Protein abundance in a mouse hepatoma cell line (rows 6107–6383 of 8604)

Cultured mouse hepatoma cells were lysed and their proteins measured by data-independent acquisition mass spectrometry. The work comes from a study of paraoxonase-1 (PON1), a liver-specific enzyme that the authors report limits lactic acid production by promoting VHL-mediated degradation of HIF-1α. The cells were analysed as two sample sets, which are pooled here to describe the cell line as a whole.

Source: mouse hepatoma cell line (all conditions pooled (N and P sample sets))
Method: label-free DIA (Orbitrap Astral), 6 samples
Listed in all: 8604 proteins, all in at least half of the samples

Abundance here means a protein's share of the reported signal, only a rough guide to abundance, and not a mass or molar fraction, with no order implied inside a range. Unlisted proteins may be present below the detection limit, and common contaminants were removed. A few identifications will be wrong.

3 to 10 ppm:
1700017B05Rik (Uncharacterized protein)
Abhd13 (Protein ABHD13)
Abhd5 (1-acylglycerol-3-phosphate O-acyltransferase ABHD5)
Acbd6 (Acyl-CoA-binding domain-containing protein 6)
Actn2 (Alpha-actinin-2)
Acvr1 (Activin receptor type-1)
Adat1 (tRNA-specific adenosine deaminase 1)
Adck5 (Uncharacterized aarF domain-containing protein kinase 5)
Aftph (Aftiphilin)
Akr1e2 (1,5-anhydro-D-fructose reductase)
Alas1 (5-aminolevulinate synthase, non-specific, mitochondrial)
Als2 (Alsin)
Ankrd40 (Ankyrin repeat domain-containing protein 40)
Ankrd44 (Serine/threonine-protein phosphatase 6 regulatory ankyrin repeat subunit B)
Antxr2 (Anthrax toxin receptor 2)
Ap3s2 (AP-3 complex subunit sigma-2)
Apaf1 (Apoptotic protease-activating factor 1)
Arl15 (ADP-ribosylation factor-like protein 15)
Ash1l (Histone-lysine N-methyltransferase ASH1L)
Atg4a (Cysteine protease ATG4A)
B4galt7 (Beta-1,4-galactosyltransferase 7)
Bbc3 (Bcl-2-binding component 3)
BC004004 (cDNA sequence BC004004)
Bicc1 (Protein bicaudal C homolog 1)
Bles03 (UPF0696 protein C11orf68 homolog)
Bltp3a (UHRF1 (ICBP90) binding protein 1)
C1s2 (Complement C1s-1 subcomponent)
Cab39l (Calcium-binding protein 39-like)
Cacnb3 (Voltage-dependent L-type calcium channel subunit beta-3)
Casp12 (Caspase-12)
Ccdc107 (Coiled-coil domain-containing protein 107)
Ccn1 (CCN family member 1)
Ccnb1 (G2/mitotic-specific cyclin-B1)
Ccnt2 (Cyclin-T2)
Ccpg1 (Cell cycle progression protein 1)
Cebpa (CCAAT/enhancer-binding protein alpha)
Cenpo (Centromere protein O)
Cenpu (Centromere protein U)
Cep41 (Centrosomal protein of 41 kDa)
Cep57 (Centrosomal protein of 57 kDa)
Cers2 (Ceramide synthase 2)
Cfh (Complement factor H)
Chd1l (Chromodomain-helicase-DNA-binding protein 1-like)
Cir1 (Corepressor interacting with RBPJ 1)
Cmss1 (Protein CMSS1)
Cmtm6 (CKLF-like MARVEL transmembrane domain-containing protein 6)
Cnot6l (CCR4-NOT transcription complex subunit 6-like)
Coa5 (Cytochrome c oxidase assembly factor 5)
Crlf1 (Cytokine receptor-like factor 1)
Csnk1g1 (Casein kinase I isoform gamma-1)
Cyp1a1 (Cytochrome P450 1A1)
Cyp39a1 (24-hydroxycholesterol 7-alpha-hydroxylase)
Cyth3 (Cytohesin-3)
Dctn5 (Dynactin subunit 5)
Deaf1 (Deformed epidermal autoregulatory factor 1 homolog)
Dgkd (Diacylglycerol kinase delta)
Diaph3 (Protein diaphanous homolog 3)
Dmac2l (ATP synthase subunit s, mitochondrial)
Dnajb14 (DnaJ homolog subfamily B member 14)
Dnm1 (Dynamin-1)
Dnmbp (Dynamin-binding protein)
Dph1 (2-(3-amino-3-carboxypropyl)histidine synthase subunit 1)
Dxo (Decapping and exoribonuclease protein)
Eapp (E2F-associated phosphoprotein)
Ect2 (Protein ECT2)
Emc10 (ER membrane protein complex subunit 10)
Epc1 (Enhancer of polycomb homolog 1)
Erlec1 (Endoplasmic reticulum lectin 1)
Esco1 (N-acetyltransferase ESCO1)
Eva1c (Protein eva-1 homolog C)
Faah (Fatty-acid amide hydrolase 1)
Fah (Fumarylacetoacetase)
Fam110c (Protein FAM110C)
Fam120b (Constitutive coactivator of peroxisome proliferator-activated receptor gamma)
Fam76a (Protein FAM76A)
Fancb (Fanconi anemia group B protein homolog)
Fastkd3 (FAST kinase domain-containing protein 3, mitochondrial)
Fbxo4 (F-box only protein 4)
Fgd1 (FYVE, RhoGEF and PH domain-containing protein 1)
Fgfr1 (Fibroblast growth factor receptor 1)
Fkrp (Ribitol 5-phosphate transferase FKRP)
Focad (Focadhesin)
Foxa2 (Hepatocyte nuclear factor 3-beta)
Foxp4 (Forkhead box protein P4)
Gatad1 (GATA zinc finger domain-containing protein 1)
Gda (Guanine deaminase)
Glt8d1 (Glycosyltransferase 8 domain-containing protein 1)
Gmcl1 (Germ cell-less protein-like 1)
Gramd1b (Protein Aster-B)
Gtf2a2 (Transcription initiation factor IIA subunit 2)
Hdac4 (Histone deacetylase 4)
Hemk2 (Methyltransferase HEMK2)
Hint3 (Adenosine 5'-monophosphoramidase HINT3)
Hira (Protein HIRA)
Hus1 (Checkpoint protein HUS1)
Icam2 (Intercellular adhesion molecule 2)
Igfbp3 (Insulin-like growth factor-binding protein 3)
Irf9 (Interferon regulatory factor 9)
Kdm2b (Lysine-specific demethylase 2B)
Kdsr (3-ketodihydrosphingosine reductase)
Kif20a (Kinesin-like protein KIF20A)
Kifc3 (Kinesin-like protein KIFC3)
Leng1 (Leukocyte receptor cluster member 1 homolog)
Lipa (Lysosomal acid lipase/cholesteryl ester hydrolase)
Lsm14b (Protein LSM14 homolog B)
Lyst (Lysosomal-trafficking regulator)
Map4k5 (Mitogen-activated protein kinase kinase kinase kinase 5)
Mapk8ip3 (C-Jun-amino-terminal kinase-interacting protein 3)
Mbtps1 (Membrane-bound transcription factor site-1 protease)
Mef2a (Myocyte-specific enhancer factor 2A)
Mettl6 (tRNA N(3)-cytidine methyltransferase METTL6)
Mlst8 (Target of rapamycin complex subunit LST8)
Mmab (Corrinoid adenosyltransferase MMAB)
Mmadhc (Cobalamin trafficking protein CblD)
Mpv17l2 (Mpv17-like protein 2)
Mrm2 (rRNA methyltransferase 2, mitochondrial)
Mrpl52 (Large ribosomal subunit protein mL52)
Msh3 (DNA mismatch repair protein Msh3)
Msl3 (MSL complex subunit 3)
Mt-Cyb (Cytochrome b)
Mtm1 (Myotubularin)
Mttp (Microsomal triglyceride transfer protein large subunit)
Myd88 (Myeloid differentiation primary response protein MyD88)
Myo10 (Unconventional myosin-X)
Nanp (N-acylneuraminate-9-phosphatase)
Natd1 (Protein NATD1)
Nav3 (Neuron navigator 3)
Ncapd3 (Condensin-2 complex subunit D3)
Ndel1 (Nuclear distribution protein nudE-like 1)
Ndor1 (NADPH-dependent diflavin oxidoreductase 1)
Neo1 (Neogenin)
Nme7 (Nucleoside diphosphate kinase homolog 7)
Nr2f6 (Nuclear receptor subfamily 2 group F member 6)
Nsmce1 (Non-structural maintenance of chromosomes element 1 homolog)
Nubp1 (Cytosolic Fe-S cluster assembly factor NUBP1)
Osbpl5 (Oxysterol-binding protein-related protein 5)
Otulin (Ubiquitin thioesterase otulin)
Pan2 (PAN2-PAN3 deadenylation complex catalytic subunit Pan2)
Parp9 (Protein mono-ADP-ribosyltransferase PARP9)
Pbx2 (Pre-B-cell leukemia transcription factor 2)
Pdcd7 (Programmed cell death protein 7)
Phf20 (PHD finger protein 20)
Phrf1 (PHD and RING finger domain-containing protein 1)
Pigx (GPI alpha-1,4-mannosyltransferase I, stabilizing subunit)
Plch1 (1-phosphatidylinositol 4,5-bisphosphate phosphodiesterase eta-1)
Pld1 (Phospholipase D1)
Plekhm1 (Pleckstrin homology domain-containing family M member 1)
Plxdc1 (Plexin domain-containing protein 1)
Pms2 (Mismatch repair endonuclease PMS2)
Pnma5 (Paraneoplastic antigen-like protein 5)
Pnpla2 (Patatin-like phospholipase domain-containing protein 2)
Polr1f (DNA-directed RNA polymerase I subunit RPA43)
Polr1h (DNA-directed RNA polymerase I subunit RPA12)
Pop5 (Ribonuclease P/MRP protein subunit POP5)
Pop7 (Ribonuclease P protein subunit p20)
Ppm1d (Protein phosphatase 1D)
Ppm1f (Protein phosphatase 1F)
Ppp1r11 (E3 ubiquitin-protein ligase PPP1R11)
Prelid1 (PRELI domain-containing protein 1, mitochondrial)
Prex2 (Phosphatidylinositol 3,4,5-trisphosphate-dependent Rac exchanger 2 protein)
Prph (Peripherin)
Prrg4 (Transmembrane gamma-carboxyglutamic acid protein 4)
Ptpn18 (Tyrosine-protein phosphatase non-receptor type 18)
Pwwp3a (PWWP domain-containing DNA repair factor 3A)
Pxdc1 (PX domain-containing protein 1)
Pxk (PX domain-containing protein kinase-like protein)
Pxylp1 (2-phosphoxylose phosphatase 1)
Q5EBG8 (Uncharacterized protein C1orf50 homolog)
Q922M7 (Ashwin)
Rabl6 (Rab-like protein 6)
Rapgef1 (Rap guanine nucleotide exchange factor (GEF) 1)
Rcbtb1 (RCC1 and BTB domain-containing protein 1)
Rcsd1 (CapZ-interacting protein)
Rel (Proto-oncogene c-Rel)
Rfx3 (Transcription factor RFX3)
Rint1 (RAD50-interacting protein 1)
Rnf145 (RING finger protein 145)
Rnf181 (E3 ubiquitin-protein ligase RNF181)
Rnf220 (E3 ubiquitin-protein ligase Rnf220)
Rpap1 (RNA polymerase II-associated protein 1)
Rps6kc1 (Ribosomal protein S6 kinase delta-1)
Rusc1 (AP-4 complex accessory subunit RUSC1)
S100a6 (Protein S100-A6)
Sav1 (Protein salvador homolog 1)
Scamp2 (Secretory carrier-associated membrane protein 2)
Sec11c (Signal peptidase complex catalytic subunit SEC11C)
Selenok (Selenoprotein K)
Sema4c (Semaphorin-4C)
Sestd1 (SEC14 domain and spectrin repeat-containing protein 1)
Setdb2 (Histone-lysine N-methyltransferase SETDB2)
Sh3rf1 (E3 ubiquitin-protein ligase SH3RF1)
Shb (SH2 domain-containing adapter protein B)
Ski (Ski oncogene)
Slc16a4 (Monocarboxylate transporter 5)
Slc35f6 (Solute carrier family 35 member F6)
Slc7a7 (Y+L amino acid transporter 1)
Smad3 (Mothers against decapentaplegic homolog 3)
Smg5 (Nonsense-mediated mRNA decay factor SMG5)
Smpd3 (Sphingomyelin phosphodiesterase 3)
Snx15 (Sorting nexin-15)
Sp2 (Transcription factor Sp2)
Spata13 (Spermatogenesis-associated protein 13)
Spc24 (Kinetochore protein Spc24)
Spice1 (Spindle and centriole-associated protein 1)
Sppl3 (Signal peptide peptidase-like 3)
Spry4 (Protein sprouty homolog 4)
Srd5a3 (Polyprenal reductase)
Ssx2ip (Afadin- and alpha-actinin-binding protein)
Stard4 (StAR-related lipid transfer protein 4)
Stk38 (Serine/threonine-protein kinase 38)
Suco (SUN domain-containing ossification factor)
Sugp2 (SURP and G-patch domain-containing protein 2)
Szt2 (KICSTOR complex protein SZT2)
Taf5l (TAF5-like RNA polymerase II p300/CBP-associated factor-associated factor 65 kDa subunit 5L)
Tamalin (General receptor for phosphoinositides 1-associated scaffold protein)
Tarbp2 (RISC-loading complex subunit TARBP2)
Tbc1d10c (Carabin)
Tbc1d20 (TBC1 domain family member 20)
Tbc1d22b (TBC1 domain family, member 22B)
Tbc1d4 (TBC1 domain family member 4)
Tbc1d9b (TBC1 domain family member 9B)
TCAIM (T-cell activation inhibitor, mitochondrial)
Tdrp (Testis development-related protein)
Telo2 (Telomere length regulation protein TEL2 homolog)
Tfap4 (Transcription factor AP4)
Tfdp2 (Transcription factor)
Tha1 (L-threonine aldolase)
Tmc6 (Transmembrane channel-like protein 6)
Tmem248 (Transmembrane protein 248)
Tmem37 (Voltage-dependent calcium channel gamma-like subunit)
Tmem38b (Trimeric intracellular cation channel type B)
Tmem50a (Transmembrane protein 50A)
Tmem71 (Transmembrane protein 71)
Tmem79 (Transmembrane protein 79)
Tmprss2 (Transmembrane protease serine 2)
Tnk2 (Activated CDC42 kinase 1)
Traf2 (TNF receptor-associated factor 2)
Trappc1 (Trafficking protein particle complex subunit 1)
Trpc4ap (Short transient receptor potential channel 4-associated protein)
Tsku (Tsukushi)
Ttc17 (Tetratricopeptide repeat protein 17)
Ttc39b (Tetratricopeptide repeat protein 39B)
Ttk (Dual specificity protein kinase TTK)
Ttpal (Alpha-tocopherol transfer protein-like)
Tut1 (Speckle targeted PIP5K1A-regulated poly(A) polymerase)
Twsg1 (Twisted gastrulation protein homolog 1)
Txlng (Gamma-taxilin)
Uqcc3 (Ubiquinol-cytochrome-c reductase complex assembly factor 3)
Usp32 (Ubiquitin carboxyl-terminal hydrolase 32)
Usp46 (Ubiquitin carboxyl-terminal hydrolase 46)
Vipas39 (Spermatogenesis-defective protein 39 homolog)
Vps13d (Vacuolar protein sorting 13D)
Vps37a (Vacuolar protein sorting-associated protein 37A)
Vps37b (Vacuolar protein sorting-associated protein 37B)
Vps53 (Vacuolar protein sorting-associated protein 53 homolog)
Wdfy3 (WD repeat and FYVE domain-containing protein 3)
Wdr44 (WD repeat-containing protein 44)
Wdr76 (WD repeat-containing protein 76)
Wnt6 (Protein Wnt-6)
Wwtr1 (WW domain-containing transcription regulator protein 1)
Zbtb43 (Zinc finger and BTB domain-containing protein 43)
Zcchc7 (Zinc finger CCHC domain-containing protein 7)
Zfp362 (Zinc finger protein 362)
Zfp451 (Zfp451 protein)
Zfp644 (Zinc finger protein 644)
Zfp740 (Zinc finger protein 740)
Zfp809 (Zinc finger protein 809)
Zfp871 (Zinc finger protein 871)
Zfp874b (Regulator of sex-limitation candidate 16)
Zkscan3 (Zinc finger protein with KRAB and SCAN domains 3)
Znf24 (Zinc finger protein 24)
Znf467 (Zinc finger protein 467)
Znf639 (Zinc finger protein 639)
Znf652 (Zinc finger protein 652)
Znf768 (Zinc finger protein 768)
Znhit1 (Zinc finger HIT domain-containing protein 1)
Zyg11b (Protein zyg-11 homolog B)